## PP_1635 (DNA-binding response regulator) in Pseudomonas putida

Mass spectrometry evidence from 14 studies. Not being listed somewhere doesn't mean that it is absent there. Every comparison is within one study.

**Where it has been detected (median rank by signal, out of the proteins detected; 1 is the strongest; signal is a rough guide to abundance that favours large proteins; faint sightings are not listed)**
- cultured cells; #620 of 2000 (14 studies, middle half 400 to 740)

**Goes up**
- engineered Pseudomonas putida KT2440 strain 2162 cells; gacA deletion vs parent strain: 2.3x (n=4)
- Pseudomonas putida KT2440 wild-type strain cultures; glucose with acetate vs glucose alone: 3.9x (n=3)
- Pseudomonas putida KT2440 engineered strain 2595; 24 h vs 8 h in deepwell plates: 1.9x (n=3)
- Pseudomonas putida KT2440 engineered strain 2595; 48 h vs 8 h in deepwell plates: 2.6x (n=3)
- Pseudomonas putida KT2440 engineered strain 2595; 24 h vs 8 h in tubes: 1.6x (n=3)
- Pseudomonas putida KT2440 CRISPRi strains engineered for isoprenol production; CRISPRi PP_0368+PP_0751+PP_0812 vs control strain: 2.2x (n=3)
- Pseudomonas putida KT2440 CRISPRi strains engineered for isoprenol production; CRISPRi PP_0368+PP_0751+PP_0813 vs control strain: 2.2x (n=3)
- rhamnolipid-producing Pseudomonas putida JAG1 (KT2440 derivative) cells grown in M9 mineral medium; acetate vs glucose as sole carbon source: 4.9x (n=5)

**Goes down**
- Pseudomonas putida KT2440 strain HGL0638 cultured in M9 glucose medium; isoprenol vs no isoprenol: 1.7x (n=3)
- genome-reduced Pseudomonas putida KT2440 SEM1.4 cells grown on acetate minimal medium; acetate-evolved clone vs parental strain, both grown in 100 mM acetate: 2.1x (n=4)